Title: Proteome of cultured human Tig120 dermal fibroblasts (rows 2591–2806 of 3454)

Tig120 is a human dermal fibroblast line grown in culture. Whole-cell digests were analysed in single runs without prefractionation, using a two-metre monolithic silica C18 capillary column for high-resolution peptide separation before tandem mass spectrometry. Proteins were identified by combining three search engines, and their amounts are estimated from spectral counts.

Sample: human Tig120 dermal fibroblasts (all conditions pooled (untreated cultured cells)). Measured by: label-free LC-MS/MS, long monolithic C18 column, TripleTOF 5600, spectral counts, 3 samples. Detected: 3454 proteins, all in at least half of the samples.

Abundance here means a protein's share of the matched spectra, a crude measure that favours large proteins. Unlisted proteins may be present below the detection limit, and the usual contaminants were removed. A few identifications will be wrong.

2591. NUP85 Nuclear pore complex protein Nup85; 47 ppm
2592. DEGS1 Sphingolipid delta(4)-desaturase DES1; 47 ppm
2593. HDAC7 Histone deacetylase 7; 47 ppm
2594. B4GALT1 Beta-1,4-galactosyltransferase 1; 46 ppm, detected in 2 of 3
2595. THSD4 Thrombospondin type-1 domain-containing protein 4; 46 ppm
2596. TMEM167A Protein kish-A; 44 ppm
2597. ARMC1 Armadillo repeat-containing protein 1; 44 ppm
2598. NTHL1 Endonuclease III-like protein 1; 44 ppm
2599. LPCAT2 Lysophosphatidylcholine acyltransferase 2; 44 ppm
2600. PTPRS Receptor-type tyrosine-protein phosphatase S; 44 ppm
2601. GLUL Glutamine synthetase; 44 ppm
2602. BIN1 Myc box-dependent-interacting protein 1; 44 ppm, detected in 2 of 3
2603. BAX Apoptosis regulator BAX; 44 ppm
2604. UBQLN1 Ubiquilin-1; 44 ppm
2605. TGFBR2 TGF-beta receptor type-2; 44 ppm
2606. THOC2 THO complex subunit 2; 44 ppm
2607. ACTL6A Actin-like protein 6A; 43 ppm
2608. PPP4C Serine/threonine-protein phosphatase 4 catalytic subunit; 43 ppm
2609. LZIC Protein LZIC; 43 ppm
2610. MRPL13 Large ribosomal subunit protein uL13m; 43 ppm
2611. PGP Glycerol-3-phosphate phosphatase; 43 ppm
2612. DBT Lipoamide acyltransferase component of branched-chain alpha-keto acid dehydrogenase complex, mitochondrial; 43 ppm
2613. FECH Ferrochelatase, mitochondrial; 43 ppm
2614. SLC16A2 Monocarboxylate transporter 8; 43 ppm
2615. SLC29A1 Equilibrative nucleoside transporter 1; 43 ppm
2616. UBA7 Ubiquitin-like modifier-activating enzyme 7; 43 ppm
2617. VPS25 Vacuolar protein-sorting-associated protein 25; 43 ppm
2618. ITGA1 Integrin alpha-1; 43 ppm
2619. LSM12 Protein LSM12; 43 ppm
2620. PALS1 Protein PALS1; 43 ppm
2621. CLCN7 H(+)/Cl(-) exchange transporter 7; 43 ppm
2622. AGA N(4)-(beta-N-acetylglucosaminyl)-L-asparaginase; 43 ppm
2623. HINT2 Adenosine 5'-monophosphoramidase HINT2; 43 ppm
2624. BOLA2 BolA-like protein 2; 43 ppm
2625. SLC9A9 Sodium/hydrogen exchanger 9; 43 ppm
2626. DIMT1 Dimethyladenosine transferase; 43 ppm
2627. PPP2R5E Serine/threonine-protein phosphatase 2A 56 kDa regulatory subunit epsilon isoform; 43 ppm
2628. NDUFA2 NADH dehydrogenase [ubiquinone] 1 alpha subcomplex subunit 2; 43 ppm
2629. ANKH Mineralization regulator ANKH; 43 ppm
2630. VPS39 Vam6/Vps39-like protein; 43 ppm
2631. DSEL Dermatan-sulfate epimerase-like protein; 43 ppm
2632. RELCH RAB11-binding protein RELCH; 43 ppm
2633. TOM1L2 TOM1-like protein 2; 43 ppm
2634. DAPK3 Death-associated protein kinase 3; 43 ppm
2635. EIF2B2 Translation initiation factor eIF2B subunit beta; 43 ppm
2636. TIPRL TIP41-like protein; 43 ppm
2637. TMEM97 Sigma intracellular receptor 2; 43 ppm
2638. RPP30 Ribonuclease P protein subunit p30; 43 ppm
2639. RANBP9 Ran-binding protein 9; 43 ppm
2640. PIP4P1 Type 1 phosphatidylinositol 4,5-bisphosphate 4-phosphatase; 43 ppm
2641. FBLN5 Fibulin-5; 43 ppm
2642. SUMF1 Formylglycine-generating enzyme; 43 ppm
2643. ERGIC3 Endoplasmic reticulum-Golgi intermediate compartment protein 3; 43 ppm
2644. RBM8A RNA-binding protein 8A; 43 ppm
2645. TMEM192 Transmembrane protein 192; 43 ppm
2646. NMD3 60S ribosomal export protein NMD3; 43 ppm
2647. TRIM32 E3 ubiquitin-protein ligase TRIM32; 43 ppm
2648. CERS2 Ceramide synthase 2; 43 ppm
2649. NUDT16 U8 snoRNA-decapping enzyme; 43 ppm
2650. GSTT1 Glutathione S-transferase theta-1; 43 ppm
2651. MRGPRF Mas-related G-protein coupled receptor member F; 43 ppm
2652. PRRC2C Protein PRRC2C; 42 ppm
2653. TBC1D17 TBC1 domain family member 17; 42 ppm
2654. SETD7 Histone-lysine N-methyltransferase SETD7; 42 ppm
2655. WASH2P WAS protein family homolog 2; 42 ppm
2656. NEU1 Sialidase-1; 42 ppm
2657. GALNT1 Polypeptide N-acetylgalactosaminyltransferase 1; 42 ppm
2658. EMC4 ER membrane protein complex subunit 4; 42 ppm
2659. RDH13 Retinol dehydrogenase 13; 42 ppm
2660. STX18 Syntaxin-18; 42 ppm
2661. ZNF207 BUB3-interacting and GLEBS motif-containing protein ZNF207; 42 ppm
2662. NUDCD3 NudC domain-containing protein 3; 42 ppm
2663. BSDC1 BSD domain-containing protein 1; 42 ppm
2664. TIMM13 Mitochondrial import inner membrane translocase subunit Tim13; 42 ppm
2665. GGCT Gamma-glutamylcyclotransferase; 42 ppm
2666. ATG4B Cysteine protease ATG4B; 42 ppm
2667. SEC24B Protein transport protein Sec24B; 42 ppm
2668. USP24 Ubiquitin carboxyl-terminal hydrolase 24; 42 ppm
2669. SLC39A14 Metal cation symporter ZIP14; 42 ppm
2670. NAPG Gamma-soluble NSF attachment protein; 42 ppm
2671. PIK3R1 Phosphatidylinositol 3-kinase regulatory subunit alpha; 42 ppm
2672. TRAPPC4 Trafficking protein particle complex subunit 4; 42 ppm
2673. UBE2Z Ubiquitin-conjugating enzyme E2 Z; 42 ppm
2674. TSNAX Translin-associated protein X; 42 ppm
2675. SUPT6H Transcription elongation factor SPT6; 42 ppm
2676. WIPI1 WD repeat domain phosphoinositide-interacting protein 1; 42 ppm
2677. FBN2 Fibrillin-2; 42 ppm
2678. FTSJ3 pre-rRNA 2'-O-ribose RNA methyltransferase FTSJ3; 42 ppm
2679. PTX3 Pentraxin-related protein PTX3; 42 ppm
2680. POLR2E DNA-directed RNA polymerases I, II, and III subunit RPABC1; 42 ppm
2681. H2BC26 Histone H2B type 3-B; 42 ppm
2682. SLC33A1 Acetyl-coenzyme A transporter 1; 42 ppm
2683. SH2D4A SH2 domain-containing protein 4A; 42 ppm
2684. VPS51 Vacuolar protein sorting-associated protein 51 homolog; 42 ppm
2685. NUP160 Nuclear pore complex protein Nup160; 42 ppm
2686. CSNK2A2 Casein kinase II subunit alpha'; 42 ppm
2687. C1orf198 Uncharacterized protein C1orf198; 42 ppm
2688. BCL10 B-cell lymphoma/leukemia 10; 42 ppm
2689. PSD3 PH and SEC7 domain-containing protein 3; 42 ppm
2690. ZFYVE1 Zinc finger FYVE domain-containing protein 1; 42 ppm
2691. VPS28 Vacuolar protein sorting-associated protein 28 homolog; 42 ppm
2692. ARMH3 Armadillo-like helical domain-containing protein 3; 42 ppm
2693. CISD2 CDGSH iron-sulfur domain-containing protein 2; 42 ppm
2694. PTGES Prostaglandin E synthase; 42 ppm
2695. MOB3A MOB kinase activator 3A; 42 ppm
2696. DDX23 Probable ATP-dependent RNA helicase DDX23; 42 ppm
2697. LYAR Cell growth-regulating nucleolar protein; 42 ppm
2698. RBM4 RNA-binding protein 4; 42 ppm
2699. DENND10 DENN domain-containing protein 10; 42 ppm
2700. TRIM3 Tripartite motif-containing protein 3; 42 ppm
2701. FAM20B Glycosaminoglycan xylosylkinase; 42 ppm
2702. GNPAT Dihydroxyacetone phosphate acyltransferase; 42 ppm
2703. TTC39C Tetratricopeptide repeat protein 39C; 42 ppm
2704. CNOT7 CCR4-NOT transcription complex subunit 7; 42 ppm
2705. CHMP2B Charged multivesicular body protein 2b; 41 ppm, detected in 2 of 3
2706. PRP4K Serine/threonine-protein kinase PRP4 homolog; 41 ppm
2707. SH3GLB2 Endophilin-B2; 41 ppm
2708. MCCC1 Methylcrotonoyl-CoA carboxylase subunit alpha, mitochondrial; 41 ppm
2709. LPAR1 Lysophosphatidic acid receptor 1; 41 ppm
2710. LTN1 E3 ubiquitin-protein ligase listerin; 41 ppm
2711. HAT1 Histone acetyltransferase type B catalytic subunit; 41 ppm, detected in 2 of 3
2712. PPIF Peptidyl-prolyl cis-trans isomerase F, mitochondrial; 41 ppm, detected in 2 of 3
2713. MRPL41 Large ribosomal subunit protein mL41; 41 ppm, detected in 2 of 3
2714. MGMT Methylated-DNA--protein-cysteine methyltransferase; 41 ppm, detected in 2 of 3
2715. DOHH Deoxyhypusine hydroxylase; 41 ppm, detected in 2 of 3
2716. SLC16A1 Monocarboxylate transporter 1; 41 ppm, detected in 2 of 3
2717. ZPR1 Zinc finger protein ZPR1; 41 ppm, detected in 2 of 3
2718. PTP4A2 Protein tyrosine phosphatase type IVA 2; 40 ppm
2719. NHLRC2 NHL repeat-containing protein 2; 40 ppm
2720. SON Protein SON; 40 ppm
2721. SNRPGP15 Putative small nuclear ribonucleoprotein G-like protein 15; 40 ppm
2722. EBNA1BP2 Probable rRNA-processing protein EBP2; 40 ppm
2723. ADCY9 Adenylate cyclase type 9; 40 ppm, detected in 2 of 3
2724. TRIM56 E3 ubiquitin-protein ligase TRIM56; 40 ppm, detected in 2 of 3
2725. HTATSF1 17S U2 SnRNP complex component HTATSF1; 39 ppm, detected in 2 of 3
2726. DECR2 Peroxisomal 2,4-dienoyl-CoA reductase [(3E)-enoyl-CoA-producing]; 39 ppm, detected in 2 of 3
2727. RMDN3 Regulator of microtubule dynamics protein 3; 39 ppm, detected in 2 of 3
2728. YIF1A Protein YIF1A; 39 ppm, detected in 2 of 3
2729. RAB12 Ras-related protein Rab-12; 38 ppm
2730. SIRPA Tyrosine-protein phosphatase non-receptor type substrate 1; 38 ppm
2731. RBMS1 RNA-binding motif, single-stranded-interacting protein 1; 38 ppm
2732. DRAP1 Dr1-associated corepressor; 38 ppm
2733. FNBP1 Formin-binding protein 1; 38 ppm
2734. SLC15A4 Solute carrier family 15 member 4; 38 ppm
2735. RIMOC1 RAB7A-interacting MON1-CCZ1 complex subunit 1; 38 ppm
2736. RAB4B Ras-related protein Rab-4B; 38 ppm
2737. MRPL17 Large ribosomal subunit protein bL17m; 38 ppm
2738. CDC27 Cell division cycle protein 27 homolog; 38 ppm
2739. MSRB3 Methionine-R-sulfoxide reductase B3; 38 ppm
2740. USP4 Ubiquitin carboxyl-terminal hydrolase 4; 38 ppm
2741. TK1 Thymidine kinase, cytosolic; 38 ppm
2742. PPP1R2B Protein phosphatase inhibitor 2 family member B; 38 ppm
2743. KIF2A Kinesin-like protein KIF2A; 38 ppm
2744. QNG1 Queuosine 5'-phosphate N-glycosylase/hydrolase; 38 ppm
2745. PFDN1 Prefoldin subunit 1; 38 ppm
2746. KBTBD7 Kelch repeat and BTB domain-containing protein 7; 38 ppm, detected in 2 of 3
2747. TOMM20 Mitochondrial import receptor subunit TOM20 homolog; 37 ppm
2748. UQCR10 Cytochrome b-c1 complex subunit 9; 37 ppm
2749. RNF14 E3 ubiquitin-protein ligase RNF14; 37 ppm
2750. COX7A2L Cytochrome c oxidase subunit 7A2-like, mitochondrial; 37 ppm
2751. SGCD Delta-sarcoglycan; 37 ppm
2752. ZC3H7B Zinc finger CCCH domain-containing protein 7B; 37 ppm
2753. DPM3 Dolichol-phosphate mannosyltransferase subunit 3; 37 ppm
2754. EOGT EGF domain-specific O-linked N-acetylglucosamine transferase; 37 ppm
2755. OGFR Opioid growth factor receptor; 37 ppm
2756. PLEKHM1 Pleckstrin homology domain-containing family M member 1; 37 ppm
2757. NF1 Neurofibromin; 37 ppm
2758. RNPS1 RNA-binding protein with serine-rich domain 1; 37 ppm
2759. MFF Mitochondrial fission factor; 37 ppm
2760. CYP20A1 Cytochrome P450 20A1; 37 ppm
2761. PPP1CC Serine/threonine-protein phosphatase PP1-gamma catalytic subunit; 37 ppm
2762. CCDC80 Coiled-coil domain-containing protein 80; 37 ppm
2763. IMPDH1 Inosine-5'-monophosphate dehydrogenase 1; 37 ppm
2764. KDELR1 ER lumen protein-retaining receptor 1; 37 ppm
2765. CRYZL1 Quinone oxidoreductase-like protein 1; 37 ppm
2766. MRPL9 Large ribosomal subunit protein bL9m; 37 ppm
2767. CALHM2 Calcium homeostasis modulator protein 2; 37 ppm
2768. C2CD2 C2 domain-containing protein 2; 37 ppm
2769. TAOK1 Serine/threonine-protein kinase TAO1; 37 ppm
2770. POLR2H DNA-directed RNA polymerases I, II, and III subunit RPABC3; 37 ppm
2771. EMC3 ER membrane protein complex subunit 3; 37 ppm
2772. PLAUR Urokinase plasminogen activator surface receptor; 37 ppm
2773. MCRIP1 Mapk-regulated corepressor-interacting protein 1; 37 ppm
2774. TGOLN2 Trans-Golgi network integral membrane protein 2; 37 ppm
2775. ATP5ME ATP synthase F(0) complex subunit e, mitochondrial; 37 ppm
2776. MIPEP Mitochondrial intermediate peptidase; 37 ppm
2777. AK4 Adenylate kinase 4, mitochondrial; 37 ppm
2778. UBLCP1 Ubiquitin-like domain-containing CTD phosphatase 1; 37 ppm
2779. ICAM1 Intercellular adhesion molecule 1; 37 ppm
2780. U2SURP U2 snRNP-associated SURP motif-containing protein; 37 ppm
2781. SERINC3 Serine incorporator 3; 37 ppm
2782. ACSF3 Malonate--CoA ligase ACSF3, mitochondrial; 37 ppm
2783. PKD2 Polycystin-2; 37 ppm
2784. HNRNPLL Heterogeneous nuclear ribonucleoprotein L-like; 37 ppm
2785. VPS36 Vacuolar protein-sorting-associated protein 36; 37 ppm
2786. GID8 Glucose-induced degradation protein 8 homolog; 37 ppm
2787. GLT8D1 Glycosyltransferase 8 domain-containing protein 1; 37 ppm
2788. CHERP Calcium homeostasis endoplasmic reticulum protein; 37 ppm
2789. NUP50 Nuclear pore complex protein Nup50; 37 ppm
2790. TBC1D2B TBC1 domain family member 2B; 37 ppm
2791. PAM16 Mitochondrial import inner membrane translocase subunit TIM16; 37 ppm
2792. GOLM2 Protein GOLM2; 37 ppm
2793. PRRX1 Paired mesoderm homeobox protein 1; 37 ppm
2794. DCTN6 Dynactin subunit 6; 37 ppm
2795. MGAT4B Alpha-1,3-mannosyl-glycoprotein 4-beta-N-acetylglucosaminyltransferase B; 37 ppm
2796. PLA2G15 Lysosomal phospholipase A and acyltransferase; 37 ppm
2797. LSM14A Protein LSM14 homolog A; 37 ppm
2798. WDR77 Methylosome protein WDR77; 37 ppm
2799. RCC1 Regulator of chromosome condensation; 37 ppm
2800. APPL1 DCC-interacting protein 13-alpha; 37 ppm
2801. CRLF3 Cytokine receptor-like factor 3; 37 ppm
2802. MTRES1 Mitochondrial transcription rescue factor 1; 37 ppm
2803. HGSNAT Heparan-alpha-glucosaminide N-acetyltransferase; 37 ppm
2804. HSPA14 Heat shock 70 kDa protein 14; 37 ppm
2805. ATG9A Autophagy-related protein 9A; 37 ppm
2806. TP53I11 Tumor protein p53-inducible protein 11; 37 ppm